tmsb4x, Thymosin beta in Xenopus tropicalis [Q28EW7]

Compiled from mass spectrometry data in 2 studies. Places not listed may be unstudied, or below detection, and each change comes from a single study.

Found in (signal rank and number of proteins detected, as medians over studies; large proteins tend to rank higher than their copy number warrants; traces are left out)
• back skin [#360 of 2100 (1 study)]
• toe tip with claw [#610 of 2100 (1 study)]
• toe tip [#720 of 2300 (1 study)]
• embryo [#990 of 1900 (1 study)]